**Lipids of inguinal white adipose tissue from lean male mice (positive-mode LC-MS) (rows 1–168 of 505)**

Subcutaneous inguinal fat was dissected from chow-fed male mice and its lipids extracted for untargeted reversed-phase LC-MS in positive ion mode. The measurement favours storage lipids such as triacylglycerols and diacylglycerols, plus sphingomyelins, ceramides, hexosylceramides, lysophosphatidylcholines and acylcarnitines.

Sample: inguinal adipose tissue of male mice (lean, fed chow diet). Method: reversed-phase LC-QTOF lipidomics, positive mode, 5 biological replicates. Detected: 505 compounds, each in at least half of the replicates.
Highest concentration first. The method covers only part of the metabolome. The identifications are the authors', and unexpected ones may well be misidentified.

  TG 18:1_18:2_18:3
  TG 18:1_18:2_18:2
  TG 16:0_18:2_18:2
  TG 16:0_18:2_18:3
  TG 16:0_18:1_18:2
  TG 18:1_18:1_18:2
  TG 16:1_16:1_18:2
  TG 16:0_16:1_18:2
  TG 16:0_18:1_18:1
  TG 18:0_18:1_18:2
  TG 18:2_18:2_18:3
  TG 16:0_16:1_18:1
  TG 16:1_18:2_18:3
  TG 14:0_16:1_18:2
  TG 14:0_16:1_18:1
  TG 14:1_18:2_18:2
  TG 18:0_18:1_18:1
  TG 17:0_18:1_18:2
  TG 17:1_18:1_18:2
  TG 16:0_16:0_18:1
  TG 15:0_18:1_18:2
  TG 16:0_18:1_20:4
  TG 18:1_18:2_20:2
  TG 16:0_18:3_20:4
  TG 14:1_16:1_18:2
  TG 18:1_18:1_20:4
  TG 16:0_17:1_18:1
  TG 18:1_18:1_20:1
  TG 14:0_16:0_18:1
  TG 18:2_18:2_20:3
  TG 18:1_18:2_20:1
  TG 16:1_17:1_18:2
  TG 16:0_16:1_20:4
  TG 12:0_16:1_18:1
  TG 40:3
  TG 18:1_18:2_20:4
  TG 17:1_18:2_18:2
  TG 16:0_18:0_18:1
  TG 17:0_18:1_18:1
  TG 17:1_18:1_20:2
  TG 40:2
  TG 10:0_18:1_18:2
  TG 18:1_18:2_19:0
  TG 18:2_18:2_20:4
  TG 18:2_18:3_18:3
  TG 14:0_16:0_16:1
  TG 15:0_16:0_18:2
  TG 18:1_18:2_22:4
  TG 18:0_18:1_20:1
  TG 42:3
  TG 18:2_18:3_20:4
  TG 16:0_18:2_22:6
  TG 10:0_16:0_18:2
  TG 18:0_18:0_18:1
  TG 18:1_18:2_22:6
  TG 15:0_16:1_18:2
  TG 16:1_18:3_18:3
  TG 16:1_17:2_18:2
  TG 15:0_16:0_18:1
  TG 17:1_18:2_20:2
  TG 16:1_18:2_22:6
  TG 18:1_18:1_22:4
  TG 18:2_18:2_22:6
  TG 16:0_17:0_18:1
  TG 59:6
  TG 16:1_18:1_8:0
  TG 54:8
  TG 50:5
  TG 16:0_18:1_22:6
  TG 10:0_18:2_18:2
  TG 14:1_18:2_18:3
  TG 57:5
  TG 59:7
  TG 40:1
  TG 18:1_18:2_22:0
  TG 14:0_18:2_20:5
  TG 55:4
  TG 58:8
  TG 15:1_16:1_18:2
  TG 57:6
  TG 18:1_18:2_8:0
  TG 50:4
  TG 59:5
  TG 10:0_16:0_18:1
  TG 18:1_18:2_22:1
  DG 18:1_18:2
  TG 59:4
  TG 18:1_18:1_22:6
  DG 16:1_18:1
  TG 17:1_18:2_18:3
  OxTG 16:1_18:1_18:1;OH
  OxTG 18:1_18:2_18:1;Ke or Epoxy
  TG 18:1_18:2_22:2
  TG 41:3
  TG 52:2
  TG 54:3
  TG 53:3
  TG 52:3
  TG 55:3
  TG 50:2
  TG 57:4
  TG 54:4
  TG 55:5
  TG 59:2
  TG 16:0_16:0_22:6
  TG 55:2
  TG 15:1_18:2_18:3
  TG 18:1_18:2_21:0
  TG 53:2
  TG 54:2
  TG 58:3
  DG 44:10
  TG 58:4
  TG 56:3
  TG 16:0_18:1_8:0
  TG 18:2_18:2_21:0
  DG 18:1_18:1
  TG 18:1_18:2_24:1
  TG 41:2
  TG 53:4
  DG 18:2_18:2
  DG 16:1_18:2
  TG 56:2
  DG 16:0_18:1
  TG 18:1_18:2_24:0
  DG 44:11
  TG 18:2_18:2_8:0
  TG 17:0_17:1_17:1
  TG 14:0_16:0_16:0
  TG 58:9
  TG 52:7
  TG 55:1
  TG 41:4
  TG 52:4
  TG 56:4
  OxTG 16:0_18:2_18:2;Ke or Epoxy
  TG 58:2
  TG 54:5
  TG 57:1
  TG 47:4
  TG 18:2_18:3_22:6
  TG 48:4
  TG 50:1
  OxTG 16:1_18:1_18:2;OOH
  TG 53:1
  TG 10:0_18:2_18:3
  TG 58:5
  TG 58:7
  OxTG 18:1_18:2_18:2;OOH
  TG 14:0_16:0_18:0
  TG 43:2
  TG 61:6
  TG 60:3
  TG 60:6
  TG 61:5
  TG 10:0_17:1_18:2
  TG 14:0_15:0_18:2
  TG 51:3
  TG 18:1_20:1_22:5
  TG 55:6
  TG 45:3
  TG 14:0_14:0_16:0
  TG 15:0_16:0_16:1
  TG 60:7
  TG 44:3
  TG 61:7
  TG 60:4
  TG 10:0_17:1_18:1

The most abundant species are all triacylglycerols combining 16:0, 16:1, 18:1, 18:2 and 18:3 chains, which is typical of stored fat in rodents fed plant-oil-rich chow. Diacylglycerols and sphingolipids rank much lower, and hydroxylated acylcarnitines and free sphingoid bases are among the least abundant.